# Staphylococcus aureus SAUSA300_1899 – Isochorismatase-like domain-containing protein

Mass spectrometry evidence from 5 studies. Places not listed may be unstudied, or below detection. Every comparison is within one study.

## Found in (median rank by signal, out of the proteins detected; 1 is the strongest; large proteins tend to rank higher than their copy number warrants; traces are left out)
- cultured cells — rank 620 of 1600 (4 studies, 460 to 710)

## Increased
- cefazolin (16 µg/mL) vs untreated — Staphylococcus aureus USA300 JE2 cultures in BHI broth — 11× (n=3)

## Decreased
- 6 µM L15 (5 h) vs DMSO — Staphylococcus aureus USA300 Lac (JE2) cells — 2.9× (n=4)
- 6 h vs 3 h of growth — cells of Staphylococcus aureus USA300 LAC grown in TSB — 2.9× (n=4)
- 16 h vs 3 h of growth — cells of Staphylococcus aureus USA300 LAC grown in TSB — 7.9× (n=4)
- growth on bovine serum vs growth on BHI — Staphylococcus aureus JE2 (MRSA) cultures grown on agar — 2.7× (n=5)
- growth in milk vs growth on BHI — Staphylococcus aureus JE2 (MRSA) cultures grown on agar — 2.3× (n=5)

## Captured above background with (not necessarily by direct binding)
- 3 µM L15 probe vs DMSO — Staphylococcus aureus USA300 Lac (JE2) cells, UV-irradiated, biotin-clicked and streptavidin-enriched — 3.3× (n=4)
- 6 µM L15 probe vs DMSO — Staphylococcus aureus USA300 Lac (JE2) cells, UV-irradiated, biotin-clicked and streptavidin-enriched — 5.5× (n=4)